**Crypt regions versus villi in mouse small intestine (rows 1–154 of 309)**

Paneth cell-rich crypt bases and villi were laser-microdissected from the same stained frozen sections of mouse small intestine and compared by label-free proteomics. Crypts hold stem cells, proliferating progenitors and Paneth cells, whereas villi are covered mostly by mature absorptive enterocytes.

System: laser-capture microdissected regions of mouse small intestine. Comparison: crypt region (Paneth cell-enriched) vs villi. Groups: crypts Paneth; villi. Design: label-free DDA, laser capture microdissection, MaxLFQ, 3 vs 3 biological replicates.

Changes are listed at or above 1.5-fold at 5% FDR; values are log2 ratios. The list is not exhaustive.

Of 999 proteins tested, 135 were higher and 174 lower in “crypts Paneth” than in “villi”.

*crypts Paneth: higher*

| Symbol | Log2 ratio | Consistent replicates |
| --- | --- | --- |
| Mptx1 | +9.1 | 3/3 |
| Defa24 | +7.7 | 3/3 |
| Defa29 | +5.9 | 3/3 |
| Fmo2 | +5.6 | 3/3 |
| Itln1 | +5.2 | 3/3 |
| Defa9 | +4.6 | 3/3 |
| Defa5 | +4.5 | 3/3 |
| Postn | +4.2 | 3/3 |
| Lyz1 | +4.1 | 3/3 |
| Nucb2 | +4.0 | 3/3 |
| Hspa13 | +4.0 | 3/3 |
| Rab3d | +3.6 | 3/3 |
| Bpnt2 | +3.6 | 3/3 |
| Sgcd | +3.6 | 2/2 |
| Slc12a2 | +3.6 | 3/3 |
| Hhatl | +3.4 | 2/2 |
| Ddrgk1 | +3.2 | 3/3 |
| Sec11c | +3.2 | 3/3 |
| Cad | +2.9 | 3/3 |
| Pcyox1l | +2.9 | 3/3 |
| Dcn | +2.8 | 3/3 |
| Npm1 | +2.8 | 3/3 |
| Lum | +2.7 | 3/3 |
| Nedd4 | +2.7 | 3/3 |
| Ufl1 | +2.7 | 3/3 |
| Col1a1 | +2.7 | 3/3 |
| Top2a | +2.6 | 3/3 |
| Srpra | +2.6 | 3/3 |
| Rpl23a | +2.5 | 3/3 |
| Defa23 | +2.5 | 3/3 |
| Scamp1 | +2.5 | 3/3 |
| Col6a5 | +2.5 | 3/3 |
| Tfrc | +2.5 | 3/3 |
| Tmed2 | +2.4 | 3/3 |
| Mogs | +2.4 | 3/3 |
| Rpl11 | +2.4 | 3/3 |
| Rps3a | +2.4 | 3/3 |
| Nup210 | +2.4 | 3/3 |
| Col14a1 | +2.3 | 3/3 |
| Snd1 | +2.3 | 3/3 |
| Tmod1 | +2.3 | 3/3 |
| Tmed10 | +2.2 | 3/3 |
| Serbp1 | +2.2 | 3/3 |
| Sel1l | +2.1 | 3/3 |
| Hmcn2 | +2.1 | 3/3 |
| Mybbp1a | +2.0 | 3/3 |
| Rpl30 | +2.0 | 3/3 |
| Smtn | +2.0 | 3/3 |
| Rps17 | +2.0 | 3/3 |
| Agr2 | +2.0 | 3/3 |
| Tra2b | +2.0 | 3/3 |
| Rpl9 | +2.0 | 3/3 |
| Lamb2 | +1.9 | 3/3 |
| Man2a1 | +1.9 | 3/3 |
| Asph | +1.8 | 3/3 |
| Tram1 | +1.8 | 3/3 |
| Rtn4 | +1.8 | 3/3 |
| Srsf7 | +1.8 | 3/3 |
| Hm13 | +1.8 | 3/3 |
| Glg1 | +1.8 | 3/3 |
| Rpl3 | +1.7 | 3/3 |
| Srprb | +1.7 | 3/3 |
| Pigr | +1.7 | 3/3 |
| Tmem214 | +1.7 | 3/3 |
| Supt16h | +1.7 | 3/3 |
| Calr | +1.6 | 3/3 |
| Tomm22 | +1.6 | 3/3 |
| Ncam1 | +1.6 | 3/3 |
| Spcs2 | +1.6 | 3/3 |
| Ncl | +1.6 | 3/3 |

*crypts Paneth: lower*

| Gene | Log2 ratio | Consistent replicates |
| --- | --- | --- |
| Cyp3a13 | -5.2 | 3/3 |
| Pepd | -5.2 | 2/2 |
| Krt20 | -5.1 | 3/3 |
| Cyp2b10 | -5.1 | 2/2 |
| Xpnpep2 | -5.1 | 2/2 |
| Dsc2 | -5.0 | 2/2 |
| Tkfc | -4.9 | 3/3 |
| Heph | -4.7 | 2/2 |
| Etfa | -4.6 | 3/3 |
| Cndp2 | -4.5 | 3/3 |
| Aoc1 | -4.2 | 3/3 |
| Plb1 | -4.1 | 3/3 |
| Slc27a4 | -4.1 | 3/3 |
| Cyp2d26 | -4.0 | 3/3 |
| Stat1 | -3.9 | 2/2 |
| Dgat1 | -3.9 | 3/3 |
| Acsl5 | -3.9 | 3/3 |
| Abhd6 | -3.8 | 2/2 |
| Xdh | -3.8 | 2/2 |
| Gda | -3.8 | 3/3 |
| Slc51b | -3.8 | 2/2 |
| Ace2 | -3.7 | 2/2 |
| Prkcd | -3.7 | 3/3 |
| Mttp | -3.7 | 3/3 |
| Nherf1 | -3.7 | 3/3 |
| Dpp4 | -3.7 | 3/3 |
| Vil1 | -3.6 | 3/3 |
| Tradd | -3.6 | 2/2 |
| Apoa1 | -3.6 | 3/3 |
| Aldh1a1 | -3.6 | 2/2 |
| Anpep | -3.5 | 3/3 |
| Hkdc1 | -3.5 | 3/3 |
| Slc6a19 | -3.5 | 2/2 |
| Glud1 | -3.5 | 3/3 |
| Soat2 | -3.5 | 2/2 |
| Ckmt1 | -3.4 | 3/3 |
| Naaladl1 | -3.3 | 3/3 |
| Mical1 | -3.3 | 2/2 |
| Epb41l3 | -3.3 | 3/3 |
| Pfkp | -3.3 | 2/2 |
| Pls1 | -3.2 | 3/3 |
| Clca4a | -3.1 | 3/3 |
| Kiaa0319l | -3.1 | 3/3 |
| Apoa4 | -3.1 | 3/3 |
| Apob | -3.1 | 3/3 |
| Tap2 | -2.9 | 3/3 |
| Pdlim1 | -2.9 | 2/2 |
| Myo1a | -2.9 | 3/3 |
| Chp1 | -2.9 | 3/3 |
| Asah2 | -2.9 | 3/3 |
| Ehd1 | -2.8 | 3/3 |
| Abcd1 | -2.8 | 3/3 |
| Cdh13 | -2.7 | 3/3 |
| Enpep | -2.7 | 3/3 |
| Slc3a1 | -2.7 | 2/2 |
| Cs | -2.7 | 2/2 |
| Casp1 | -2.7 | 2/2 |
| Arg2 | -2.6 | 3/3 |
| Ace | -2.6 | 3/3 |
| Maoa | -2.6 | 3/3 |
| Ugt1a1 | -2.5 | 3/3 |
| Ap1g2 | -2.5 | 3/3 |
| Glod5 | -2.5 | 3/3 |
| Aldh1l1 | -2.5 | 3/3 |
| Dpep1 | -2.4 | 3/3 |
| Cyp4f14 | -2.3 | 3/3 |
| Mep1b | -2.3 | 3/3 |
| Ces2e | -2.3 | 3/3 |
| Col6a4 | -2.3 | 3/3 |
| Maob | -2.3 | 3/3 |
| Wasf2 | -2.3 | 2/2 |

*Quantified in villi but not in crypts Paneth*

| Gene name | Replicates detected |
| --- | --- |
| Slc15a1 | 3/3 |
| Slc34a2 | 3/3 |
| Agpat2 | 3/3 |
| Rock2 | 3/3 |
| Mogat2 | 3/3 |
| Lrrc19 | 3/3 |
| Ifit1 | 3/3 |
| Snx5 | 3/3 |
| Xpnpep1 | 3/3 |
| Npc1l1 | 3/3 |
| Rdh16 | 3/3 |
| Parp9 | 3/3 |
| Susd2 | 3/3 |

Paneth cell products are higher in crypts: alpha-defensins, lysozyme C-1, intelectin-1a, mucosal pentraxin and the secretory-granule GTPase RAB3D; the proliferation markers topoisomerase 2-alpha and nucleophosmin also rise. Proteins of nutrient absorption and lipid handling are lower in crypts, among them MTTP, DGAT1, apolipoprotein A-I, PEPT1 (SLC15A1), NPC1L1, brush-border peptidases and villin. Collagen I, decorin, lumican and periostin also rise in crypts, so the crypt captures likely include some underlying lamina propria or submucosal stroma.